FGGY carbohydrate kinase domain-containing protein (Fggy) in Mus musculus [A2AJL3]

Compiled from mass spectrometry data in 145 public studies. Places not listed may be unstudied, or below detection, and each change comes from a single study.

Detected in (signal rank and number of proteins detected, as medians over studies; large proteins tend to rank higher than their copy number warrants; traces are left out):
- liver | no. 970 of 4800 (90 studies, middle half 740 to 1200)
- kidney | no. 1100 of 5100 (27 studies, middle half 780 to 1400)
- hepatocytes | no. 1300 of 5300 (4 studies, 680 to 3800)
- lens fiber cells | no. 1100 of 2300 (1 study)
- visceral adipose tissue | no. 2200 of 8700 (1 study)
- subcutaneous adipose tissue | no. 2200 of 8700 (1 study)
- kidney tubules | no. 1900 of 6100 (2 studies, 1800 to 2000)
- kidney cortex | no. 1000 of 1700 (1 study)
- gonadal adipose tissue | no. 2200 of 6400 (1 study)
- glomerulus | no. 2100 of 5100 (2 studies, 2000 to 2300)
- primary hepatocytes | no. 2100 of 4900 (2 studies, 1300 to 2900)
- lung | no. 2200 of 5000 (5 studies, 1400 to 4100)
- muscle | no. 2000 of 3500 (1 study)
- epididymal white adipose tissue | no. 2600 of 6200 (3 studies, 1100 to 3900)
- large intestine | no. 3000 of 7300 (1 study)
- subcutaneous white adipose tissue | no. 3100 of 7100 (2 studies, 2300 to 3900)
- mammary xenograft tumor (Homo sapiens with Mus musculus) | no. 3500 of 8100 (1 study)
- heart | no. 2500 of 4100 (2 studies, 2100 to 3000)
- N9 microglia | no. 3300 of 6300 (1 study)
- brown adipose tissue | no. 3300 of 6100 (3 studies, 2600 to 4000)
- NSC-34 cells | no. 3500 of 6300 (1 study)
- cortical astrocytes | no. 3700 of 6500 (1 study)
- stomach | no. 4100 of 7400 (2 studies, 3800 to 4300)
- mini-oocytes | no. 4000 of 6000 (1 study)
- sciatic nerve | no. 4200 of 6700 (2 studies, 3500 to 4800)
- lung fibroblasts | no. 4300 of 7100 (1 study)
- glomeruli | no. 5100 of 9700 (1 study)
- podocytes | no. 4500 of 7400 (1 study)
- adipose tissue | no. 4200 of 6500 (1 study)
- gonadal white adipocytes | no. 4800 of 7600 (1 study)
- brain | no. 4600 of 6900 (5 studies, 2400 to 6900)
- spleen | no. 5200 of 8100 (3 studies, 3700 to 5400)
- thoracic aorta | no. 5100 of 7900 (1 study)
- pancreatic islets | no. 5300 of 8500 (2 studies, 5000 to 5700)
- forebrain | no. 5100 of 7600 (1 study)
- pancreas | no. 5300 of 7900 (1 study)
- kidney glomerulus | no. 5700 of 8800 (1 study)

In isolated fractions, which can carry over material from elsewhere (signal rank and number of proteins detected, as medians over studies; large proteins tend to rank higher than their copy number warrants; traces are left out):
- liver, cytoplasm | no. 600 of 6600 (1 study)
- liver, post-nuclear supernatant | no. 460 of 3800 (1 study)
- liver, membranes | no. 930 of 3500 (1 study)
- liver, nuclear extract | no. 1700 of 6500 (1 study)

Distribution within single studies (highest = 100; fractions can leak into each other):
- liver 100, kidney 59, brain 16
- kidney 100
- liver 100, kidney 60, brain 18
- kidney 100, liver 96, gonadal adipose tissue 85, subcutaneous white adipose tissue 76, down to small intestine 25
- sciatic nerve 100, dorsal spinal cord 31, dorsal root ganglion 28
- fractions of 4T1 cells: 2800 g pellet 100, large extracellular vesicles 82, motile vesicles 39, small extracellular vesicles 38, down to blebbisomes 28

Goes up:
- trametinib plus nintedanib (7 days) vs untreated [secreted proteins in concentrated culture supernatant of mouse 9091 pancreatic cancer cells]: quantified only in 9091 day 7 (n=3)
- Zbed6 knockout vs wild type [C2C12 mouse myoblast cells]: 1.9×
- 50 nM rapamycin (40 h) vs DMSO in control cells [mouse EPP2 pancreatic cancer cells with doxycycline-induced Cas9]: 2.6× (n=5)
- 50 nM rapamycin (40 h) vs DMSO in Ctu1 knockout cells [mouse EPP2 pancreatic cancer cells with doxycycline-induced Cas9]: 2.4× (n=5)
- 50 nM rapamycin (40 h) vs DMSO in Elp3 knockout cells [mouse EPP2 pancreatic cancer cells with doxycycline-induced Cas9]: 2.6× (n=5)
- 4 weeks vs 1 week of age [kidney of C57BL/6J mice]: 3.1× (n=10)
- NPLC0393 vs no NPLC0393, both with CCl4 [liver of male C57BL/6 mice]: 1.3× (n=3)
- 4 weeks vs 1 week of age [liver of C57BL/6J mice]: 1.5× (n=10)

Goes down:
- 4 weeks high-fat diet then 4 weeks chow vs 8 weeks regular chow [epididymal visceral white adipose tissue of mice]: 1.8× (n=5)
- unilateral ureteral obstruction vs sham operation [kidney of adult mice]: 13× (n=5)
- liver-specific Uox knockout vs control [kidney of mice with hepatocyte-specific Uox deletion and control mice]: 1.7× (n=6)
- hepatocyte-specific HyD-LIR-Venus expression (Alb-Cre) vs HyD-LIR flox/flox control without Cre [livers of 5-week-old HyD-LIR flox/flox mice]: 1.8×
- Apc/Smad4 intestinal cancer cachexia vs wild-type littermates, females [liver of C57BL/6N-background mice]: 1.3× (n=2)
- SEKI melanoma xenograft cachexia vs tumour-free controls, females [liver of BALB/c nude mice]: 1.3× (n=2)
- CGI-58 ASO vs control ASO, both on CDAHFD [liver of mice fed a choline-deficient, L-amino acid-defined, high-fat diet]: 2× (n=6)
- CCl4 vs olive oil control [liver of male C57BL/6 mice]: 1.4× (n=3)
- NRF1 knockout vs control [liver of adult C57BL/6 mice]: 2.3× (n=12)
- hepatocyte Tsc1 knockout with RagA GTP vs wild type [livers of adult female mice after 24 h fasting]: 1.5× (n=4)
- liver-specific Lonp1 knockout vs wild type [liver of mice]: 1.8× (n=3)
- hepatocyte-specific Atg7 knockout vs control [cytoplasmic fraction of livers from 3-month-old C57BL/6 mice]: 1.6×

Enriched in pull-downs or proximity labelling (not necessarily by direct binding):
- BMAL1 pull-down vs IgG control, with benzonase [benzonase-treated chromatin immunoprecipitates from formaldehyde-crosslinked liver of C57BL/6N mice]: 2.1× (n=4)

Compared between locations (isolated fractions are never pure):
- MoVes vs large EVs [extracellular vesicles from mouse 4T1 breast cancer cells]: 2.5× lower (n=3)
- kidney vs brain [Mus musculus]: 3.7× higher (n=2)
- kidney vs brain [Mus musculus]: 3.3× higher (n=2)
- kidney vs liver, ZT4 [Mus musculus nuclear extract]: 1.7× lower (n=3)
- kidney vs liver, ZT7 [Mus musculus nuclear extract]: 1.6× lower (n=3)
- liver vs brain [Mus musculus]: 6.3× higher (n=2)
- liver vs brain [Mus musculus]: 5.6× higher (n=2)
- lung vs kidney [Mus musculus]: quantified only in kidney (n=3)
- lung vs liver, ZT7 [Mus musculus nuclear extract]: 17× lower (n=3)
- lung vs liver, ZT10 [Mus musculus nuclear extract]: 20× lower (n=3)